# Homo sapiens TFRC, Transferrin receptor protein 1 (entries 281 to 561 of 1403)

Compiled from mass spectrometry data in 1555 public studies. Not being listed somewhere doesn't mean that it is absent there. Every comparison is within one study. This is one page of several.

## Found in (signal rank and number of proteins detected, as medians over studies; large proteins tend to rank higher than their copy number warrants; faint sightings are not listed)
• RKO cells | #370 of 5200 (9 studies, middle half 310 to 540)
• urothelial cells (Homo sapiens with BK polyomavirus) | #450 of 7500 (1 study)
• RCC4 cells | #410 of 6300 (1 study)
• MOLM-13 cells | #400 of 5800 (3 studies, 390 to 1400)
• hTERT RPE-1 cells | #440 of 7100 (3 studies, 380 to 1000)
• RS4;11 cells | #400 of 5800 (1 study)
• NCI-H929 cells | #480 of 8500 (1 study)
• CHME3 cells | #320 of 3800 (1 study)
• HMy2.C1R cells | #460 of 7700 (1 study)
• H1944 cells | #270 of 2700 (1 study)
• skull | #340 of 4200 (2 studies, 300 to 380)
• GSC456 glioblastoma stem cells | #440 of 7000 (1 study)
• C1R cells | #250 of 2200 (1 study)
• Hs 766T cells | #270 of 2700 (1 study)
• HPDE cells | #260 of 2500 (1 study)
• SeAx cells | #320 of 3500 (1 study)
• A375R cells | #400 of 5600 (1 study)
• H1299 cells | #460 of 7300 (3 studies, 270 to 640)
• osteoblasts | #450 of 7100 (1 study)
• microglia | #460 of 7200 (1 study)
• NCI-H1650 cells | #310 of 3300 (1 study)
• renal proximal tubular epithelial cells | #470 of 7500 (1 study)
• aortic smooth muscle cells | #390 of 5300 (1 study)
• HLE-B3 cells | #370 of 4600 (1 study)
• DKFZ-BT66 cells | #410 of 5700 (1 study)
• CFPAC-1 cells | #260 of 2300 (1 study)
• SCC-25 cells | #310 of 3300 (1 study)
• BJ-5ta cells | #440 of 6400 (1 study)
• astrocytes (Homo sapiens with Severe acute respiratory syndrome coronavirus 2) | #410 of 5600 (1 study)
• cancer cell lines | #460 of 6900 (2 studies, 240 to 680)
• IMR-32 cells | #310 of 3200 (1 study)
• Caki-2 cells | #250 of 2100 (2 studies, 180 to 330)
• EOL-1 cells | #420 of 5900 (1 study)
• NLF cells | #330 of 3600 (1 study)
• sonicate fluid | #290 of 2700 (1 study)
• PNT1A cells | #410 of 5300 (1 study)
• embryoid bodies | #480 of 7200 (1 study)
• pleura | #430 of 5500 (1 study)
• fibroblasts (Homo sapiens with Murine respirovirus) | #490 of 7300 (1 study)
• ABC-1 cells | #330 of 3300 (1 study)
• bone marrow stromal stem cells | #360 of 3700 (1 study)
• HFFF-TERT fibroblasts (Homo sapiens with human cytomegalovirus) | #450 of 5800 (1 study)
• HepG2 cells | #460 of 6000 (20 studies, middle half 360 to 760)
• MO3.13 cells | #260 of 1800 (4 studies, 90 to 700)
• glioblastoma stem cells | #330 of 2900 (2 studies, 270 to 390)
• macrophages | #360 of 3600 (2 studies, 110 to 620)
• T-ALL cells | #420 of 4800 (2 studies, 140 to 700)
• SUIT-2 cells | #300 of 2500 (1 study)
• N/TERT-1 keratinocytes | #510 of 6900 (1 study)
• fibroblasts | #470 of 5700 (6 studies, 230 to 1400)
• Jurkat cells | #460 of 5600 (19 studies, middle half 310 to 620)
• HFFF2 cells | #510 of 6700 (1 study)
• A1847 cells | #410 of 4400 (1 study)
• SK-BR-3 cells | #470 of 5600 (3 studies, 200 to 1400)
• myospheres | #310 of 2500 (1 study)
• 786-O cells | #210 of 1100 (2 studies, 130 to 280)
• breast cell lines | #300 of 2300 (1 study)
• MKL-1 cells (Homo sapiens with Merkel cell polyomavirus) | #400 of 3900 (1 study)
• A549 cells (Homo sapiens with Influenza B virus) | #460 of 5300 (1 study)
• BE(2)-C cells | #470 of 5400 (2 studies, 400 to 540)
• HCC827 cells | #430 of 4500 (2 studies, 170 to 680)
• DKFZ-BT40 cells | #480 of 5600 (1 study)
• Panc 10.05 cells | #470 of 5500 (1 study)
• T24 cells | #490 of 5700 (3 studies, 180 to 3900)
• OPM-2 cells | #580 of 8100 (1 study)
• embryonic stem cells | #540 of 7100 (6 studies, 260 to 1400)
• SW480 and SW620 cells | #390 of 3700 (1 study)
• OCI-AML2 cells | #470 of 5200 (2 studies, 380 to 560)
• A549 cells (Homo sapiens with Severe acute respiratory syndrome coronavirus 2) | #410 of 4100 (4 studies, 290 to 590)
• BLM cells | #570 of 7700 (1 study)
• LS1034 cells | #580 of 7900 (1 study)
• SK-N-BE(2)-C cells | #450 of 4700 (1 study)
• A549 cells | #520 of 6200 (31 studies, middle half 260 to 620)
• dermal fibroblasts | #490 of 5300 (10 studies, middle half 350 to 680)
• Flp-In 293 cells | #600 of 7700 (1 study)
• EGI-1 cells | #520 of 5800 (1 study)
• H292 cells | #280 of 1700 (1 study)
• NCM460 cells | #250 of 1300 (1 study)
• SUP-T1 cells | #360 of 2700 (2 studies, 140 to 590)
• OE33 cells | #470 of 4600 (2 studies, 220 to 720)
• JSQ-3 cells | #400 of 3300 (1 study)
• MM6 cells | #540 of 5900 (1 study)
• SH-SY5Y cells | #600 of 7300 (14 studies, middle half 440 to 850)
• 3D intestinal model | #230 of 1100 (1 study)
• olfactory neuroepithelial cells | #380 of 2900 (1 study)
• intestinal organoid monolayers (Homo sapiens with microbial community) | #560 of 6300 (1 study)
• mammary epithelial and breast cancer cell lines | #470 of 4300 (1 study)
• UPMM2 cells | #390 of 3000 (1 study)
• trophoblast stem cells | #520 of 5200 (2 studies)
• MRC-5 cells (Homo sapiens with Simian adenovirus Y25 with Severe acute respiratory syndrome coronavirus 2) | #560 of 5900 (1 study)
• T-REx-293 cells | #620 of 7100 (2 studies, 470 to 760)
• ML-2 cells | #560 of 5800 (1 study)
• intestinal epithelial cell monolayers | #540 of 5500 (1 study)
• MKN cells | #350 of 2200 (1 study)
• CuFi-5 cells | #450 of 3700 (1 study)
• NCI-H1975 cells | #550 of 5500 (2 studies, 170 to 920)
• glioblastoma cells | #520 of 5000 (6 studies, 77 to 800)
• iris | #390 of 2800 (1 study)
• A375 cells | #550 of 5500 (13 studies, middle half 390 to 760)
• kidney tubular epithelial cells | #710 of 9200 (1 study)
• mesenchymal stem cells | #520 of 4800 (4 studies, 390 to 940)
• ACH-3P cells | #380 of 2600 (1 study)
• JeKo-1 cells | #560 of 5500 (1 study)
• A549-ACE2 cells | #570 of 5700 (3 studies, 180 to 720)
• jejunal enteroids | #620 of 6700 (1 study)
• HCT-15 cells | #580 of 5900 (2 studies, 250 to 920)
• neural stem cells | #700 of 8400 (2 studies, 680 to 720)
• skull bone marrow | #500 of 4300 (1 study)
• NB4 cells | #540 of 4900 (2 studies, 240 to 830)
• CD4+ T cells | #670 of 7700 (3 studies, 80 to 670)
• T cells | #480 of 3900 (6 studies, 260 to 1600)
• OMM2.5 cells | #450 of 3400 (1 study)
• H1688 cells | #360 of 2200 (1 study)
• LX-2 cells | #660 of 7300 (2 studies, 350 to 980)
• SIG-M5 cells | #600 of 5800 (1 study)
• cultured adipocytes | #610 of 6000 (1 study)
• A549-ACE2 cells (Homo sapiens with Severe acute respiratory syndrome coronavirus 2) | #600 of 5700 (3 studies, 340 to 770)
• oral squamous cell carcinoma tissue | #330 of 1700 (1 study)
• VCaP cells | #630 of 6300 (2 studies, 370 to 880)
• CD34+ bone marrow cells | #510 of 4100 (1 study)
• iPSC-derived myoblasts | #600 of 5700 (1 study)
• bronchoalveolar lavage fluid | #340 of 1800 (3 studies, 230 to 500)
• UPMM3 cells | #450 of 3200 (1 study)
• bone marrow mesenchymal stem cells | #510 of 4000 (3 studies, 480 to 650)
• NUGC cells | #380 of 2200 (1 study)
• gingival fibroblasts (Homo sapiens with Human alphaherpesvirus 1) | #580 of 5200 (1 study)
• colorectal cancer organoids | #640 of 6200 (3 studies, 340 to 2000)
• low-grade serous ovarian carcinoma cell lines | #600 of 5500 (1 study)
• SQ20B cells | #470 of 3200 (1 study)
• pancreatic stellate cells | #530 of 4200 (1 study)
• RPTEC/TERT1 cells | #480 of 3300 (2 studies, 430 to 520)
• NBL-S cells | #520 of 3900 (1 study)
• MDA-MB-415 cells | #530 of 4000 (1 study)
• QBI-293 cells | #700 of 7000 (1 study)
• 3D bone model | #480 of 3300 (1 study)
• HSMM-C3 cells | #540 of 4100 (1 study)
• acute myeloid leukemia cells | #550 of 4300 (1 study)
• Huh7 xenograft tumor (Homo sapiens with Mus musculus) | #560 of 4400 (1 study)
• colorectal tumor | #600 of 5100 (4 studies, 390 to 1200)
• 22Rv1 cells | #600 of 5100 (9 studies, middle half 240 to 680)
• podocytes | #440 of 2700 (2 studies, 430 to 440)
• cytotrophoblast progenitor cells | #460 of 2900 (1 study)
• trophectoderm-like cells | #800 of 8600 (1 study)
• SNU-387 cells | #700 of 6300 (2 studies, 530 to 870)
• Huh-7 Lunet cells | #460 of 2700 (1 study)
• adipose-derived stem cells | #490 of 3100 (1 study)
• astrocytes | #620 of 4800 (2 studies, 570 to 670)
• HPAF-II cells | #460 of 2700 (3 studies, 360 to 560)
• Capan-2 cells | #550 of 3700 (2 studies, 280 to 810)
• colon organoids | #670 of 5400 (2 studies, 360 to 980)
• endothelial cells | #600 of 4300 (1 study)
• 2102Ep cells | #520 of 3200 (1 study)
• A549-ACE2 cells (Homo sapiens with Severe acute respiratory syndrome-related coronavirus) | #690 of 5700 (1 study)
• colorectal adenoma | #660 of 5200 (2 studies, 600 to 720)
• naive pluripotent stem cells | #610 of 4300 (1 study)
• SiHa cells | #350 of 1400 (1 study)
• HFF-1 cells | #640 of 4700 (4 studies, 460 to 1000)
• dermal lymphatic endothelial cells | #640 of 4600 (1 study)
• cardiac fibroblasts | #530 of 3200 (2 studies, 360 to 700)
• MRC-5 cells | #560 of 3500 (3 studies, 420 to 720)
• HBLAK cells | #460 of 2400 (1 study)
• Burkitt lymphoma tumor | #660 of 4900 (1 study)
• foreskin fibroblasts | #520 of 3000 (3 studies, 210 to 1200)
• cardiac microtissue | #550 of 3300 (1 study)
• WM-266-4 cells | #470 of 2500 (1 study)
• keratinocytes | #610 of 4100 (6 studies, 220 to 1600)
• HD-MB03 cells | #630 of 4300 (2 studies, 560 to 700)
• induced pluripotent stem cells | #800 of 7000 (20 studies, middle half 690 to 920)
• HK-2 cells | #650 of 4600 (2 studies, 490 to 810)
• temporal artery | #620 of 4200 (1 study)
• iPSC-derived endothelial cells | #790 of 6700 (1 study)
• surgical drain fluid | #400 of 1700 (1 study)
• C-33 A cells | #360 of 1400 (1 study)
• glioma stem cells | #810 of 7000 (3 studies, 390 to 930)
• iPSC-derived cardiac cells | #800 of 6800 (1 study)
• OKF6/TERT1 cells | #620 of 4100 (1 study)
• MFM223 and MDA-MB-231 cells | #810 of 6900 (1 study)
• ARPE-19 cells | #790 of 6600 (2 studies, 320 to 1200)
• pancreatic duct-like organoids | #700 of 5200 (2 studies, 630 to 780)
• occipital artery | #640 of 4200 (1 study)
• Huh7 cells (Homo sapiens with Dengue virus) | #420 of 1800 (1 study)
• lung microvascular endothelial cells | #680 of 4600 (1 study)
• HGEK-16 gingival keratinocytes (Homo sapiens with Aggregatibacter actinomycetemcomitans) | #580 of 3300 (1 study)
• ChiPS4 cells | #620 of 3900 (1 study)
• HepAD38 cells | #670 of 4400 (1 study)
• HBEC3-KT cells | #690 of 4600 (1 study)
• skin fibroblasts | #650 of 4100 (9 studies, middle half 600 to 1000)
• HEK293T cells | #700 of 4700 (50 studies, middle half 430 to 980)
• MM.1S cells | #770 of 5600 (8 studies, middle half 440 to 990)
• induced hepatocytes | #790 of 5900 (1 study)
• SK-MEL-147 cells | #920 of 8000 (1 study)
• AsPC-1 cells | #650 of 4000 (3 studies, 410 to 920)
• differentiated neurons | #590 of 3200 (1 study)
• AC16 cells (Homo sapiens with Severe acute respiratory syndrome coronavirus 2) | #680 of 4400 (1 study)
• stem cell-derived cerebral organoids | #770 of 5600 (1 study)
• iPSC-derived cortical neurons | #770 of 5500 (2 studies, 400 to 1100)
• iPSC-derived astrocytes (Homo sapiens with JC polyomavirus) | #900 of 7600 (1 study)
• BT40 cells | #710 of 4600 (1 study)
• 143B cells | #700 of 4500 (1 study)
• K029A cells | #850 of 6600 (1 study)
• 3D intestinal model (Homo sapiens with Entamoeba histolytica) | #370 of 1200 (1 study)
• OCI-AML5 cells | #810 of 5900 (1 study)
• SK-OV-3 cells | #700 of 4400 (4 studies, 420 to 860)
• activated CD4+ T cells | #620 of 3400 (1 study)
• Caki-1 cells | #500 of 2200 (3 studies, 310 to 520)
• mammary xenograft tumor (Homo sapiens with Mus musculus) | #960 of 8100 (1 study)
• testis | #810 of 5700 (1 study)
• blood serum | #220 of 440 (13 studies, middle half 210 to 290)
• HEK293 cells | #790 of 5400 (53 studies, middle half 550 to 1000)
• VL-17A cells | #840 of 6100 (1 study)
• ovarian tumor | #920 of 7300 (3 studies, 680 to 1200)
• Huh7 cells (Homo sapiens with Poliovirus) | #460 of 1800 (1 study)
• intracellular in epithelial cells (Pseudomonas aeruginosa with Homo sapiens) | #700 of 4200 (1 study)
• patient-derived tumoroids | #890 of 6600 (1 study)
• intervertebral disc | #410 of 1400 (1 study)
• differentiated neural progenitor cells | #840 of 5900 (1 study)
• HUVEC | #850 of 6000 (7 studies, 170 to 1400)
• cortical organoids | #760 of 4900 (4 studies, 650 to 1200)
• WaGa cells (Homo sapiens with Merkel cell polyomavirus) | #710 of 4200 (1 study)
• myotubes | #550 of 2500 (3 studies, 380 to 1500)
• brain endothelial cells | #1000 of 8500 (1 study)
• SKM-1 cells | #850 of 6000 (1 study)
• N/TERT keratinocytes | #760 of 4700 (1 study)
• embryo | #380 of 1200 (1 study)
• THP-1 cells | #770 of 4800 (17 studies, middle half 600 to 880)
• midbrain organoids | #740 of 4400 (2 studies, 500 to 980)
• RPMI-8226 cells | #780 of 4900 (3 studies, 410 to 880)
• A-498 cells | #820 of 5300 (2 studies, 330 to 1300)
• BxPC-3 cells | #650 of 3300 (3 studies, 230 to 650)
• stem cell-derived cardiomyocyte aggregates | #710 of 4000 (1 study)
• hepatic progenitor cells | #660 of 3400 (1 study)
• LN-18 cells | #540 of 2300 (1 study)
• HEK293T cells (Homo sapiens with Human immunodeficiency virus 2) | #320 of 820 (1 study)
• cerebral organoids | #860 of 5700 (8 studies, middle half 700 to 1300)
• HGEK-16 gingival keratinocytes (Homo sapiens with Aggregatibacter aphrophilus) | #660 of 3300 (1 study)
• hCMEC/D3 cells | #850 of 5500 (2 studies, 440 to 1300)
• blood plasma | #240 of 440 (26 studies, middle half 200 to 260)
• low-density neutrophils | #660 of 3200 (1 study)
• HEK293 Flp-In cells | #1100 of 8400 (1 study)
• MCF7-TR cells | #410 of 1300 (1 study)
• brain microvascular endothelial cells | #810 of 4900 (5 studies, 510 to 1500)
• umbilical vein endothelial cells | #750 of 4100 (6 studies, 540 to 1300)
• organotypic epidermis | #960 of 6700 (1 study)
• anterior lens capsule | #870 of 5500 (1 study)
• SEM cells | #1100 of 8100 (1 study)
• WI-38 cells | #600 of 2500 (1 study)
• SCC13 cells | #780 of 4400 (1 study)
• RPE1 cells | #660 of 3000 (5 studies, 140 to 1400)
• LUHMES cells | #820 of 4700 (2 studies, 670 to 970)
• bone marrow mesenchymal stromal cells | #840 of 4800 (2 studies, 770 to 900)
• DAOY cells | #930 of 5900 (2 studies, 240 to 1600)
• pancreatic ductal adenocarcinoma cells | #460 of 1400 (1 study)
• blood outgrowth endothelial cells | #1100 of 8300 (1 study)
• peripheral blood leukemia cells | #920 of 5600 (3 studies, 690 to 1000)
• SK-HEP-1 cells | #740 of 3600 (1 study)
• OCI cells | #660 of 2900 (1 study)
• gingival crevicular fluid (Homo sapiens with microbial community) | #610 of 2500 (1 study)
• endothelial colony forming cells | #1100 of 8300 (1 study)
• HK-2 cells (Homo sapiens with Severe acute respiratory syndrome coronavirus 2) | #810 of 4300 (1 study)
• Huh7 cells (Homo sapiens with Zika virus) | #530 of 1800 (1 study)
• iPSC-derived cardiomyocytes | #840 of 4600 (8 studies, middle half 650 to 1300)
• RT-112 cells | #630 of 2600 (2 studies, 180 to 1100)
• circulating osteoprogenitor cells | #670 of 2900 (1 study)
• H1792 cells | #670 of 2900 (1 study)
• liver endothelial cells | #1200 of 8400 (1 study)
• OCI-AML3 cells | #830 of 4300 (3 studies, 460 to 1400)
• THP-1 cells (Homo sapiens with Semliki Forest virus) | #890 of 4900 (1 study)
• esophagus | #860 of 4600 (4 studies, 500 to 1900)
• HGEK-16 gingival keratinocytes (Homo sapiens with Aggregatibacter aphrophilus with Aggregatibacter actinomycetemcomitans) | #730 of 3300 (1 study)
• SK-N-SH cells (Homo sapiens with Japanese encephalitis virus) | #720 of 3200 (1 study)
• epithelium overlying fibroblastic foci | #640 of 2500 (1 study)
• synovial membrane | #1100 of 7000 (1 study)
• LNCaP-abl cells | #560 of 1900 (1 study)
• oral squamous cell carcinoma | #870 of 4600 (1 study)
• medulloblastoma tumor | #1200 of 8300 (1 study)
• tumor | #1000 of 6200 (1 study)
• adrenal medulla | #640 of 2400 (1 study)
• bone marrow stromal cells | #690 of 2800 (2 studies, 440 to 940)
• iPSC-derived neural cells | #1200 of 8300 (1 study)
• peripheral blood AML blasts | #980 of 5500 (1 study)
• bile duct | #900 of 4600 (1 study)